## stw – Straw, isoform G, Drosophila melanogaster

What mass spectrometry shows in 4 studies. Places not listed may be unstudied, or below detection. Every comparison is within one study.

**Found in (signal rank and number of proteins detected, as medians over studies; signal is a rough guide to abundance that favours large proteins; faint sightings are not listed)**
* larva | #1700 of 5100 (2 studies, 1200 to 2100)
* prepupa | #3200 of 6900 (1 study)
* head | #3200 of 6200 (2 studies, 1400 to 4900)